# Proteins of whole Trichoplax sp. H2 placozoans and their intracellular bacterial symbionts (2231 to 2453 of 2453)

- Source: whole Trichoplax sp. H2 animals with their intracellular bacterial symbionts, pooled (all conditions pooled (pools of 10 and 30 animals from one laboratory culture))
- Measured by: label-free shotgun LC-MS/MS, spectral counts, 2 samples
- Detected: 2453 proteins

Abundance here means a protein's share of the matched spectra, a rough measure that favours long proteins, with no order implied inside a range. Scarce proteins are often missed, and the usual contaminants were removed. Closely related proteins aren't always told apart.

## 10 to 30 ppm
- TRIADDRAFT_10828, RNB domain-containing protein [B3S5R2]
- TRIADDRAFT_16582, Fibronectin type-III domain-containing protein [B3RXZ8]
- TRIADDRAFT_17273, Gamma-glutamylcyclotransferase family protein [B3RQ82]
- TRIADDRAFT_17694, Serine/arginine-rich splicing factor 2 [B3RPY7]
- TRIADDRAFT_18599, DOCKER domain-containing protein [B3RM17]
- TRIADDRAFT_18979, DNA polymerase [B3RK60]
- TRIADDRAFT_19172, ADAM10 endopeptidase [B3RL71]
- TRIADDRAFT_19181, Lysosomal Pro-X carboxypeptidase [B3RLS2]
- TRIADDRAFT_19205, GOLD domain-containing protein [B3RLR4]
- TRIADDRAFT_19977, Conserved oligomeric Golgi complex subunit 4 [B3RJG5]
- TRIADDRAFT_20807, Dynein regulatory complex subunit 3 [B3RMW3]
- TRIADDRAFT_20854, Protein kinase domain-containing protein [B3RNM6]
- TRIADDRAFT_20881, protein kinase C [B3RNW1]
- TRIADDRAFT_20956, Queuine tRNA-ribosyltransferase catalytic subunit 1 [B3RNX6]
- TRIADDRAFT_21313, peptidylprolyl isomerase [B3RNT2]
- TRIADDRAFT_21692, Galactose mutarotase N-terminal barrel domain-containing protein [B3RN27]
- TRIADDRAFT_21952, VWFD domain-containing protein [B3RQT5]
- TRIADDRAFT_22070, Vacuolar protein sorting-associated protein 28 homolog [B3RRJ1]
- TRIADDRAFT_22754, Peptide-N(4)-(N-acetyl-beta-glucosaminyl)asparagine amidase [B3RRV6]
- TRIADDRAFT_22941, WIBG Mago-binding domain-containing protein [B3RQS8]
- TRIADDRAFT_23034, ATP-binding cassette sub-family F member 2 [B3RQW3]
- TRIADDRAFT_23299, Gamma-tubulin complex component [B3RRP8]
- TRIADDRAFT_23390, Nascent polypeptide-associated complex subunit alpha-like UBA domain-containing protein [B3RU14]
- TRIADDRAFT_23616, Dolichol-phosphate mannosyltransferase subunit 1 [B3RVM2]
- TRIADDRAFT_23629, Pseudouridylate synthase 7 homolog [B3RVM0]
- TRIADDRAFT_23961, N-terminal methionine N(alpha)-acetyltransferase NatE [B3RW80]
- TRIADDRAFT_24165, UBR-type domain-containing protein [B3RV01]
- TRIADDRAFT_24206, Dynein regulatory complex subunit 4 [B3RVB6]
- TRIADDRAFT_24346, Myosin motor domain-containing protein [B3RU37]
- TRIADDRAFT_24378, Abasic site processing protein HMCES [B3RVM1]
- TRIADDRAFT_24436, Cytochrome P450 [B3RU51]
- TRIADDRAFT_24455, 26S proteasome non-ATPase regulatory subunit 9 [B3RTW1]
- TRIADDRAFT_24514, SEC7 domain-containing protein [B3RW53]
- TRIADDRAFT_24518, HMG box domain-containing protein [B3RUC4]
- TRIADDRAFT_26041, Pre-mRNA-processing factor 17 [B3RYA4]
- TRIADDRAFT_26341, GMP synthase (glutamine-hydrolyzing) [B3S031]
- TRIADDRAFT_26378, RNA polymerase II subunit A C-terminal domain phosphatase SSU72 [B3S0A9]
- TRIADDRAFT_26536, Zinc finger protein [B3S0N7]
- TRIADDRAFT_26861, Hydantoinase/oxoprolinase N-terminal domain-containing protein [B3S0J6]
- TRIADDRAFT_26877, Vamp [B3RZP5]
- TRIADDRAFT_27600, Nucleolar GTP-binding protein 2 [B3S265]
- TRIADDRAFT_27813, Transporter [B3S1L0]
- TRIADDRAFT_28050, Insulin receptor substrate 1 [B3S138]
- TRIADDRAFT_28194, Nuclear pore complex protein [B3S317]
- TRIADDRAFT_28315, Ubiquitin-like domain-containing protein [B3S315]
- TRIADDRAFT_28457, Transcription elongation factor SPT4 [B3S4E4]
- TRIADDRAFT_28466, Ribosome maturation protein SBDS [B3S4K1]
- TRIADDRAFT_28550, Choline/carnitine acyltransferase domain-containing protein [B3S3X0]
- TRIADDRAFT_28707, Replication factor C subunit 2 [B3S4I8]
- TRIADDRAFT_29114, Protein kinase domain-containing protein [B3S534]
- TRIADDRAFT_29265, CRAL-TRIO domain-containing protein [B3S554]
- TRIADDRAFT_29295, GST N-terminal domain-containing protein [B3S5C1]
- TRIADDRAFT_29585, Bardet-Biedl syndrome 2 protein homolog [B3S5T1]
- TRIADDRAFT_29716, Enoyl reductase (ER) domain-containing protein [B3S5X9]
- TRIADDRAFT_30117, Uncharacterized protein [B3S6P8]
- TRIADDRAFT_30605, DUF1279 domain-containing protein [B3S7G3]
- TRIADDRAFT_30693, TBC1 domain family member 23 [B3S7P0]
- TRIADDRAFT_30805, U3 small nucleolar RNA-associated protein 15 homolog [B3S863]
- TRIADDRAFT_30968, USP domain-containing protein [B3S8A9]
- TRIADDRAFT_31103, PHD finger-like domain-containing protein 5A [B3S8G1]
- TRIADDRAFT_31577, 3-phosphoinositide-dependent protein kinase 1 [B3S9G1]
- TRIADDRAFT_32037, Uncharacterized protein [B3SA21]
- TRIADDRAFT_32058, Nucleolar protein 6 [B3SA13]
- TRIADDRAFT_33010, Probable ATP-dependent RNA helicase DDX52 [B3SC12]
- TRIADDRAFT_33295, Ca3427-like PBP 2 domain-containing protein [B3SCK1]
- TRIADDRAFT_33519, Cilia- and flagella-associated protein 44 [B3SCU7]
- TRIADDRAFT_33760, EGF-like domain-containing protein [B3SD52]
- TRIADDRAFT_33925, Ethanolamine-phosphate phospho-lyase [B3SDH4]
- TRIADDRAFT_33941, RNA polymerase II-associated factor 1 homolog [B3SDF8]
- TRIADDRAFT_34127, RWD domain-containing protein [B3SDR6]
- TRIADDRAFT_35383, Tyrosine aminotransferase [B3RJH2]
- TRIADDRAFT_36591, Intraflagellar transport protein 27 homolog [B3S9A2]
- TRIADDRAFT_37071, RRM domain-containing protein [B3RJ64]
- TRIADDRAFT_37261, Peptide-N-glycosidase F N-terminal domain-containing protein [B3RQD3]
- TRIADDRAFT_38029, DNA-directed RNA polymerases I, II, and III subunit RPABC1 [B3S3Q9]
- TRIADDRAFT_38228, Uncharacterized protein [B3S7K8]
- TRIADDRAFT_38365, Tetratricopeptide repeat protein 39C [B3S9Y3]
- TRIADDRAFT_4490, UDP-glucuronosyltransferase [B3RSU1]
- TRIADDRAFT_49686, Dynein assembly factor with WD repeat domains 1 [B3RLL7]
- TRIADDRAFT_49699, Selenocysteine-specific elongation factor [B3RLT0]
- TRIADDRAFT_49713, Conserved oligomeric Golgi complex subunit 6 [B3RLZ3]
- TRIADDRAFT_49806, Cleft lip and palate transmembrane protein 1 [B3RJJ1]
- TRIADDRAFT_50080, Pre-mRNA-splicing factor SPF27 [B3RT44]
- TRIADDRAFT_50164, Pre-mRNA-splicing factor 18 [B3RUV7]
- TRIADDRAFT_50330, Ring box protein 1 [B3RWG1]
- TRIADDRAFT_50347, CTP synthase [B3RX49]
- TRIADDRAFT_50388, Mitochondrial 2-oxoglutarate/malate carrier protein [B3RZ64]
- TRIADDRAFT_50449, Transportin-1 [B3S1P3]
- TRIADDRAFT_50603, non-specific serine/threonine protein kinase [B3S352]
- TRIADDRAFT_50669, Golgi SNAP receptor complex member 1 [B3S558]
- TRIADDRAFT_50678, Delta-aminolevulinic acid dehydratase [B3S5A4]
- TRIADDRAFT_50874, T-complex-associated-testis-expressed 1 [B3S841]
- TRIADDRAFT_51117, CCR4-NOT transcription complex subunit 2 [B3SC17]
- TRIADDRAFT_51344, Uncharacterized protein [B3RIJ9]
- TRIADDRAFT_51462, Uncharacterized protein [B3RJA1]
- TRIADDRAFT_51723, Disease resistance R13L4/SHOC-2-like LRR domain-containing protein [B3RKQ5]
- TRIADDRAFT_51790, Cilia- and flagella-associated protein 70 [B3RKW6]
- TRIADDRAFT_52144, JmjC domain-containing protein [B3RLW3]
- TRIADDRAFT_52232, Mediator of RNA polymerase II transcription subunit 14 [B3RM45]
- TRIADDRAFT_52261, Leucine-rich repeat-containing protein 71 [B3RM75]
- TRIADDRAFT_52300, Riboflavin kinase [B3RHX0]
- TRIADDRAFT_52348, Uncharacterized protein [B3RI17]
- TRIADDRAFT_52445, MARVEL domain-containing protein [B3RIL2]
- TRIADDRAFT_52533, Serine aminopeptidase S33 domain-containing protein [B3RJ15]
- TRIADDRAFT_52632, Myeloid-derived growth factor [B3RJH9]
- TRIADDRAFT_52699, Spondin domain-containing protein [B3RJW3]
- TRIADDRAFT_52954, Rho-GAP domain-containing protein [B3RMW8]
- TRIADDRAFT_53093, Uncharacterized protein [B3RNA2]
- TRIADDRAFT_53249, Uncharacterized protein [B3RNQ4]
- TRIADDRAFT_53253, TOG domain-containing protein [B3RNQ8]
- TRIADDRAFT_53259, Bacterial surface antigen (D15) domain-containing protein [B3RNR4]
- TRIADDRAFT_53514, Uncharacterized protein [B3RPF3]
- TRIADDRAFT_53568, Rab-GAP TBC domain-containing protein [B3RPK0]
- TRIADDRAFT_53739, DUF3456 domain-containing protein [B3RQ13]
- TRIADDRAFT_53759, D-isomer specific 2-hydroxyacid dehydrogenase NAD-binding domain-containing protein [B3RQ32]
- TRIADDRAFT_53766, Ribosomal L1 domain-containing protein 1 [B3RQ39]
- TRIADDRAFT_53888, CUB domain-containing protein [B3RMB5]
- TRIADDRAFT_53943, ribonuclease Z [B3RMG2]
- TRIADDRAFT_53984, Cytosolic Fe-S cluster assembly factor NUBP1 homolog [B3RMK9]
- TRIADDRAFT_54035, Oxidoreductase NAD-binding domain-containing protein 1 [B3RQX6]
- TRIADDRAFT_54348, ARHGEF1-like PH domain-containing protein [B3RRS6]
- TRIADDRAFT_54406, MPN domain-containing protein [B3RRY1]
- TRIADDRAFT_54425, Uncharacterized protein [B3RS00]
- TRIADDRAFT_54495, WH1 domain-containing protein [B3RS72]
- TRIADDRAFT_54589, mitogen-activated protein kinase kinase [B3RSG6]
- TRIADDRAFT_54725, UDP-glucuronosyltransferase [B3RST7]
- TRIADDRAFT_54793, Ubiquitin carboxyl-terminal hydrolase [B3RT07]
- TRIADDRAFT_54952, Dynamin N-terminal domain-containing protein [B3RTG0]
- TRIADDRAFT_54968, BZIP domain-containing protein [B3RQF4]
- TRIADDRAFT_55063, Uncharacterized protein [B3RQP3]
- TRIADDRAFT_55083, Uncharacterized protein [B3RQR1]
- TRIADDRAFT_55163, MICOS complex subunit MIC13 [B3RU56]
- TRIADDRAFT_55341, VWFA domain-containing protein [B3RUM1]
- TRIADDRAFT_55397, Large ribosomal subunit protein mL42 [B3RUS7]
- TRIADDRAFT_55441, Methylated-DNA--protein-cysteine methyltransferase [B3RUW8]
- TRIADDRAFT_55484, Phosducin domain-containing protein [B3RV07]
- TRIADDRAFT_55505, Peptide deformylase [B3RV29]
- TRIADDRAFT_55535, Uncharacterized protein [B3RV58]
- TRIADDRAFT_55599, BRO1 domain-containing protein [B3RVC0]
- TRIADDRAFT_55641, Gamma-soluble NSF attachment protein [B3RVG3]
- TRIADDRAFT_55803, Peptidase M14 domain-containing protein [B3RVW8]
- TRIADDRAFT_56066, CARD domain-containing protein [B3RTW2]
- TRIADDRAFT_56125, Ubiquitin carboxyl-terminal hydrolase [B3RX91]
- TRIADDRAFT_56156, Sodium channel and clathrin linker 1 [B3RXC0]
- TRIADDRAFT_56254, Cytochrome P450 [B3RXL7]
- TRIADDRAFT_56277, Protein MIX23 [B3RXP2]
- TRIADDRAFT_56416, TIP41-like protein [B3RY27]
- TRIADDRAFT_56694, Sperm-associated antigen 17 [B3RWC0]
- TRIADDRAFT_56953, Cytochrome P450 [B3RX09]
- TRIADDRAFT_57097, Uncharacterized protein [B3S0L9]
- TRIADDRAFT_57299, E3 ubiquitin-protein ligase [B3RZ22]
- TRIADDRAFT_57375, Phosphatidylinositol-specific phospholipase C X domain-containing protein [B3RZ97]
- TRIADDRAFT_57475, Signal recognition particle receptor subunit beta [B3RZJ2]
- TRIADDRAFT_57500, JmjC domain-containing protein [B3RZL5]
- TRIADDRAFT_57554, PCI domain-containing protein [B3RZR9]
- TRIADDRAFT_57562, Uncharacterized protein [B3RZS7]
- TRIADDRAFT_57654, Arginine-glutamic acid dipeptide repeats protein [B3S020]
- TRIADDRAFT_57710, Solute carrier family 23 member 2 [B3S074]
- TRIADDRAFT_57796, Uncharacterized protein [B3S1E0]
- TRIADDRAFT_57814, Fibronectin type-III domain-containing protein [B3S1F7]
- TRIADDRAFT_57829, rRNA-processing protein EBP2 [B3S1N8]
- TRIADDRAFT_57948, Peroxisomal biogenesis factor 3 [B3S271]
- TRIADDRAFT_57950, Sodium/calcium exchanger membrane region domain-containing protein [B3S273]
- TRIADDRAFT_57976, FAM91 N-terminal domain-containing protein [B3S2C8]
- TRIADDRAFT_58005, Uncharacterized protein [B3S2F3]
- TRIADDRAFT_58024, Thioredoxin-like fold domain-containing protein [B3S2H2]
- TRIADDRAFT_58302, Uncharacterized protein [B3S1I5]
- TRIADDRAFT_58319, B box-type domain-containing protein [B3S1K1]
- TRIADDRAFT_58524, Rab9 effector protein with kelch motifs [B3S2Y0]
- TRIADDRAFT_58526, Transmembrane protein [B3S2Y1]
- TRIADDRAFT_58528, Ras-related protein Rab-28 [B3S2Y3]
- TRIADDRAFT_58664, C2 DOCK-type domain-containing protein [B3S3C0]
- TRIADDRAFT_58696, LIM zinc-binding domain-containing protein [B3S3F2]
- TRIADDRAFT_58839, RanBD1 domain-containing protein [B3S3T5]
- TRIADDRAFT_58868, Extracellular Endonuclease subunit A domain-containing protein [B3S3W3]
- TRIADDRAFT_58934, Uncharacterized protein [B3S430]
- TRIADDRAFT_58994, Protein SPEC3 [B3S487]
- TRIADDRAFT_59146, Uncharacterized protein [B3S4N0]
- TRIADDRAFT_59208, Suppressor of Ty 6 homolog [B3S561]
- TRIADDRAFT_59211, SH3 domain-containing protein [B3S564]
- TRIADDRAFT_59230, EF-hand domain-containing protein [B3S581]
- TRIADDRAFT_59295, Ubiquitin carboxyl-terminal hydrolase 39 [B3S4P2]
- TRIADDRAFT_59384, Sterol carrier protein 2 [B3S4X7]
- TRIADDRAFT_59414, Rho-GAP domain-containing protein [B3S504]
- TRIADDRAFT_59442, Poly [ADP-ribose] polymerase [B3S5Q9]
- TRIADDRAFT_59528, Uncharacterized protein [B3S5W2]
- TRIADDRAFT_59761, small monomeric GTPase [B3S6C9]
- TRIADDRAFT_59772, GB1/RHD3-type G domain-containing protein [B3S6E0]
- TRIADDRAFT_59832, Globin domain-containing protein [B3S6K0]
- TRIADDRAFT_59915, Fibrinogen C-terminal domain-containing protein [B3S6S9]
- TRIADDRAFT_59978, Uncharacterized protein [B3S6Z1]
- TRIADDRAFT_60013, Calponin-homology (CH) domain-containing protein [B3S726]
- TRIADDRAFT_60224, Uncharacterized protein [B3S7M6]
- TRIADDRAFT_60292, K Homology domain-containing protein [B3S7U0]
- TRIADDRAFT_60354, CID domain-containing protein [B3S7Z7]
- TRIADDRAFT_60399, ANK_REP_REGION domain-containing protein [B3S843]
- TRIADDRAFT_60429, Ubiquitin conjugation factor E4 A [B3S870]
- TRIADDRAFT_60435, EF-hand domain-containing protein [B3S874]
- TRIADDRAFT_60529, Uncharacterized protein [B3S8G2]
- TRIADDRAFT_60595, Uncharacterized protein [B3S8M8]
- TRIADDRAFT_60669, Death domain-containing protein [B3S921]
- TRIADDRAFT_60818, EGF-like domain-containing protein [B3S992]
- TRIADDRAFT_60898, Uncharacterized protein [B3S9G4]
- TRIADDRAFT_61013, RecF/RecN/SMC N-terminal domain-containing protein [B3S9S7]
- TRIADDRAFT_61141, Bystin [B3SA57]
- TRIADDRAFT_61172, Protein amnionless [B3SA84]
- TRIADDRAFT_61269, Bromodomain adjacent to zinc finger domain protein 1A [B3SAI3]
- TRIADDRAFT_61540, Carboxypeptidase [B3SB99]
- TRIADDRAFT_61856, Cytokinin riboside 5'-monophosphate phosphoribohydrolase [B3SC66]
- TRIADDRAFT_61960, AB hydrolase-1 domain-containing protein [B3SCG3]
- TRIADDRAFT_62060, SH2 domain-containing protein [B3SCQ5]
- TRIADDRAFT_62728, Uncharacterized protein [B3SEP3]
- TRIADDRAFT_62826, Nesprin-1 [B3SF03]
- TRIADDRAFT_63511, Glutamine amidotransferase-like class 1 domain-containing protein 1 [B3RLJ2]
- TRIADDRAFT_63539, Translation machinery-associated protein 7 homolog [B3RI68]
- TRIADDRAFT_63653, Rab-like protein 6 [B3RP63]
- TRIADDRAFT_63700, Nuclear protein localization protein 4 homolog [B3RMF9]
- TRIADDRAFT_63979, CYTH domain-containing protein [B3RX64]
- TRIADDRAFT_64196, Translation initiation factor eIF2B subunit epsilon [B3S5J5]
- TRIADDRAFT_64331, Kinesin light chain [B3SAB7]
- TRIADDRAFT_64358, RED-like N-terminal domain-containing protein [B3SBB8]
- TRIADDRAFT_64407, Uncharacterized protein [B3SD75]
- TRIADDRAFT_7208, Large ribosomal subunit protein bL17m [B3SCT2]